## Gallus gallus ABHD12B, AB hydrolase-1 domain-containing protein [F1NMM5]

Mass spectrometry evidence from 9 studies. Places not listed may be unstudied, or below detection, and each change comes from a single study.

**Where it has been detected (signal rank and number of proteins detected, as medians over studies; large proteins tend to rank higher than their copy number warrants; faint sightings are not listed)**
- embryonic fibroblasts — #1200 of 2300 (1 study)
- midbrain — #2000 of 5800 (1 study)
- DT40 cells — #1800 of 5100 (2 studies, 1800 to 1900)
- chondrogenic micromass culture — #2200 of 5900 (1 study)
- brain — #2700 of 6300 (1 study)
- liver — #3300 of 5300 (1 study)
- bursa of Fabricius (Gallus gallus with Reticuloendotheliosis virus) — #3800 of 5600 (1 study)

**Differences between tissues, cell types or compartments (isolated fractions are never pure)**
- Gallus gallus embryo cells; migrasomes (collagen) vs cell body: 4x higher (n=3)
- Gallus gallus embryo cells; migrasomes (trypsin) vs cell body: 3.2x higher (n=2)